Unstable carotid plaque versus plaque-free carotid artery in tandem-stenosis ApoE-deficient mice

In the tandem stenosis model, the right carotid artery of hypercholesterolaemic ApoE-deficient mice is tied off at two points. The segment proximal to the ligatures develops unstable plaques that show intraplaque haemorrhage, much like rupture-prone human lesions. This comparison sets unstable plaque segments against the plaque-free left carotid artery from the same surgically treated mice, with tissue pooled across animals.

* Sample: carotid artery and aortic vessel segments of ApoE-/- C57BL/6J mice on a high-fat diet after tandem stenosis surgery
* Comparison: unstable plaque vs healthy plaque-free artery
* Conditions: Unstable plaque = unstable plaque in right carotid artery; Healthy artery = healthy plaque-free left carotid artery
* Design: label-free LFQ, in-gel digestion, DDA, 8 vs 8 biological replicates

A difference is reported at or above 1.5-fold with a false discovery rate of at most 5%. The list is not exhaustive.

Of 332 proteins compared, 49 were higher and 52 lower in “Unstable plaque” than in “Healthy artery”.

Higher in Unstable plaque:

| gene | protein name | factor | consistent replicates | q |
| --- | --- | --- | --- | --- |
| Fn1 | Fibronectin | 34-fold | 8/8 | 1e-07 |
| Fgb | Fibrinogen beta chain | 8.9-fold | 8/8 | 5e-06 |
| Ftl1 | Ferritin light chain 1 | 7.7-fold | 8/8 | 1e-06 |
| Fga | Fibrinogen alpha chain | 7.6-fold | 8/8 | 1e-07 |
| Ighm | Immunoglobulin heavy constant mu | 6-fold | 8/8 | 1e-07 |
| C3 | Complement C3 | 5.2-fold | 8/8 | 2e-05 |
| Fgg | Fibrinogen gamma chain | 5-fold | 8/8 | 3e-05 |
| Myh9 | Myosin-9 | 4.6-fold | 8/8 | 0.0009 |
| Anpep | Aminopeptidase N | 4.4-fold | 7/7 | 0.0005 |
| Apoa4 | Apolipoprotein A-IV | 4.1-fold | 8/8 | 3e-07 |
| Pzp | Pregnancy zone protein | 4-fold | 8/8 | 1e-07 |
| P4hb | Protein disulfide-isomerase | 3.7-fold | 8/8 | 1e-05 |
| Cfh | Complement factor H | 3.6-fold | 7/7 | 0.0002 |
| Vat1 | Synaptic vesicle membrane protein VAT-1 homolog | 3.2-fold | 8/8 | 2e-05 |
| Hspa5 | Endoplasmic reticulum chaperone BiP | 3.1-fold | 8/8 | 2e-05 |
| Mug1 | Murinoglobulin-1 | 2.9-fold | 7/8 | 0.002 |
| Serpinh1 | Serpin H1 | 2.8-fold | 8/8 | 4e-06 |
| Pdia6 | Protein disulfide-isomerase A6 | 2.6-fold | 8/8 | 1e-06 |
| Igkv3-7 | Ig kappa chain V-III region PC 3741/TEPC 111 | 2.4-fold | 8/8 | 0.002 |
| Ighg2c | Ig gamma-2A chain C region secreted form | 2.4-fold | 8/8 | 9e-05 |
| Igkc | Immunoglobulin kappa constant | 2.3-fold | 7/8 | 0.04 |
| Serpina1e | Alpha-1-antitrypsin 1-5 | 2.3-fold | 7/7 | 0.003 |
| Rpn2 | Dolichyl-diphosphooligosaccharide--protein glycosyltransferase subunit 2 | 2.3-fold | 8/8 | 1e-06 |
| Pc | Pyruvate carboxylase, mitochondrial | 2.1-fold | 4/4 | 0.008 |
| Rpl7a | Large ribosomal subunit protein eL8 | 2.1-fold | 8/8 | 0.01 |
| Ighg2b | Immunoglobulin heavy constant gamma 2B | 2.1-fold | 8/8 | 5e-05 |
| Anxa1 | Annexin A1 | 2.1-fold | 8/8 | 2e-06 |
| Rpn1 | Dolichyl-diphosphooligosaccharide--protein glycosyltransferase subunit 1 | 2-fold | 8/8 | 7e-05 |
| Rack1 | Small ribosomal subunit protein RACK1 | 2-fold | 7/7 | 0.01 |
| Vcp | Transitional endoplasmic reticulum ATPase | 1.9-fold | 8/8 | 0.001 |
| Capg | Macrophage-capping protein | 1.8-fold | 8/8 | 2e-05 |
| Rpsa | Small ribosomal subunit protein uS2 | 1.8-fold | 8/8 | 4e-06 |
| Cp | Ceruloplasmin | 1.8-fold | 7/8 | 0.0009 |
| Serpina1c/Serpina1a | Alpha-1-antitrypsin 1-3 | 1.7-fold | 8/8 | 0.0009 |
| Ddost | Dolichyl-diphosphooligosaccharide--protein glycosyltransferase 48 kDa subunit | 1.7-fold | 8/8 | 0.002 |
| Clic1 | Chloride intracellular channel protein 1 | 1.7-fold | 6/6 | 0.02 |
| Serpina3k | Serine protease inhibitor A3K | 1.7-fold | 7/8 | 0.007 |
| Gpd2 | Glycerol-3-phosphate dehydrogenase, mitochondrial | 1.6-fold | 5/5 | 0.04 |
| Rps9 | Small ribosomal subunit protein uS4 | 1.6-fold | 8/8 | 0.02 |
| Hsp90b1 | Endoplasmin | 1.6-fold | 8/8 | 4e-05 |
| Rpl7 | Large ribosomal subunit protein uL30 | 1.6-fold | 8/8 | 0.01 |
| Pdia3 | Protein disulfide-isomerase A3 | 1.6-fold | 8/8 | 2e-05 |
| Rpl4 | Large ribosomal subunit protein uL4 | 1.6-fold | 8/8 | 0.002 |
| Vim | Vimentin | 1.6-fold | 8/8 | 0.02 |
| Taldo1 | Transaldolase | 1.6-fold | 8/8 | 0.006 |
| H1-2/H1-3/H1-6 | Histone H1.2 | 1.6-fold | 8/8 | 0.03 |
| Rps18 | Small ribosomal subunit protein uS13 | 1.6-fold | 8/8 | 0.002 |
| Serpina1d | Alpha-1-antitrypsin 1-4 | 1.5-fold | 8/8 | 0.001 |
| Prdx1 | Peroxiredoxin-1 | 1.5-fold | 8/8 | 5e-05 |

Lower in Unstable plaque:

| gene | protein name | factor | consistent replicates | q |
| --- | --- | --- | --- | --- |
| Pgm5 | Phosphoglucomutase-like protein 5 | 6.4-fold | 6/6 | 2e-07 |
| Cnn1 | Calponin-1 | 3.7-fold | 6/6 | 2e-06 |
| Csrp1 | Cysteine and glycine-rich protein 1 | 3.6-fold | 5/5 | 1e-06 |
| Aoc3 | Amine oxidase [copper-containing] 3 | 3.6-fold | 8/8 | 5e-06 |
| Myh11 | Myosin-11 | 3.3-fold | 8/8 | 0.008 |
| Tagln | Transgelin | 3.3-fold | 8/8 | 1e-07 |
| Mylk | Myosin light chain kinase, smooth muscle | 3.1-fold | 7/7 | 2e-06 |
| Itga8 | Integrin alpha-8 | 3-fold | 4/4 | 8e-05 |
| Cavin3 | Caveolae-associated protein 3 | 2.9-fold | 6/6 | 4e-06 |
| Flna | Filamin-A | 2.7-fold | 8/8 | 6e-05 |
| Vcl | Vinculin | 2.6-fold | 8/8 | 2e-06 |
| Tns1 | Tensin-1 | 2.5-fold | 6/6 | 2e-07 |
| Fhl1 | Four and a half LIM domains protein 1 | 2.5-fold | 8/8 | 7e-07 |
| Dstn | Destrin | 2.5-fold | 8/8 | 6e-05 |
| Bcam | Basal cell adhesion molecule | 2.4-fold | 3/3 | 0.001 |
| Lmod1 | Leiomodin-1 | 2.4-fold | 5/5 | 1e-05 |
| Ehd2 | EH domain-containing protein 2 | 2.3-fold | 8/8 | 1e-07 |
| Cbr2 | Carbonyl reductase [NADPH] 2 | 2.3-fold | 7/7 | 1e-06 |
| Fermt2 | Fermitin family homolog 2 | 2.2-fold | 7/7 | 2e-06 |
| Gstm1 | Glutathione S-transferase Mu 1 | 2.2-fold | 8/8 | 1e-07 |
| Myl6 | Myosin light polypeptide 6 | 2.2-fold | 8/8 | 1e-05 |
| Fmo2 | Dimethylaniline monooxygenase [N-oxide-forming] 2 | 2.1-fold | 8/8 | 1e-06 |
| Itgb1 | Integrin beta-1 | 2.1-fold | 5/5 | 0.0005 |
| Lamb2 | Laminin subunit beta-2 | 2-fold | 5/5 | 0.003 |
| Ckb | Creatine kinase B-type | 2-fold | 7/7 | 4e-05 |
| Col1a2 | Collagen alpha-2(I) chain | 2-fold | 5/6 | 0.01 |
| Acta2/Actg2 | Actin, aortic smooth muscle | 2-fold | 8/8 | 5e-05 |
| Dpt | Dermatopontin | 2-fold | 8/8 | 0.0001 |
| Ptgis | Prostacyclin synthase | 1.9-fold | 6/6 | 0.0002 |
| Sh3bgrl | Adapter Sh3bgrl | 1.9-fold | 4/4 | 0.003 |
| Ogn | Mimecan | 1.8-fold | 8/8 | 3e-06 |
| Loxl1 | Lysyl oxidase homolog 1 | 1.8-fold | 2/2 | 0.0008 |
| Hspa1a/Hspa1b | Heat shock 70 kDa protein 1A | 1.8-fold | 7/7 | 0.002 |
| Cav1 | Caveolin-1 | 1.8-fold | 7/7 | 0.0001 |
| Dcn | Decorin | 1.8-fold | 8/8 | 1e-06 |
| Myl9 | Myosin regulatory light polypeptide 9 | 1.8-fold | 8/8 | 0.002 |
| Coro1c | Coronin-1C | 1.7-fold | 7/7 | 0.0006 |
| Tinagl1 | Tubulointerstitial nephritis antigen-like | 1.7-fold | 6/6 | 0.002 |
| Lpp | Lipoma-preferred partner homolog | 1.7-fold | 6/6 | 0.0001 |
| Oxct1 | Succinyl-CoA:3-ketoacid coenzyme A transferase 1, mitochondrial | 1.7-fold | 6/6 | 0.001 |
| Cdh13 | Cadherin-13 | 1.6-fold | 6/6 | 0.004 |
| Ltbp4 | Latent-transforming growth factor beta-binding protein 4 | 1.6-fold | 7/7 | 0.005 |
| Tagln2 | Transgelin-2 | 1.6-fold | 8/8 | 0.0006 |
| Tln1 | Talin-1 | 1.6-fold | 8/8 | 0.02 |
| Gstp1/Gstp2 | Glutathione S-transferase P 1 | 1.6-fold | 8/8 | 0.002 |
| Hspb1 | Heat shock protein beta-1 | 1.6-fold | 8/8 | 0.0009 |
| Myo1c | Unconventional myosin-Ic | 1.5-fold | 7/7 | 0.0003 |
| Pgm1 | Phosphoglucomutase-1 | 1.5-fold | 5/5 | 0.05 |
| Aspn | Asporin | 1.5-fold | 8/8 | 0.001 |
| Selenbp1/Selenbp2 | Methanethiol oxidase | 1.5-fold | 7/7 | 0.01 |
| Gpi | Glucose-6-phosphate isomerase | 1.5-fold | 8/8 | 0.0002 |

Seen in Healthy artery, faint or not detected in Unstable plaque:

| gene | protein | replicates detected |
| --- | --- | --- |
| Entpd2 | Ectonucleoside triphosphate diphosphohydrolase 2 | 8/8 |

Fibrinogen chains, complement components, immunoglobulins and ferritin light chain rise in the unstable plaque, consistent with intraplaque haemorrhage, iron handling and an inflammatory response. Endoplasmic reticulum chaperones and oligosaccharyltransferase subunits also rise, while smooth muscle contractile proteins such as calponin-1, myosin-11, transgelin and smooth muscle myosin light chain kinase fall. Much of this likely reflects a shift in tissue composition, with plaque and blood-derived material taking the place of medial smooth muscle.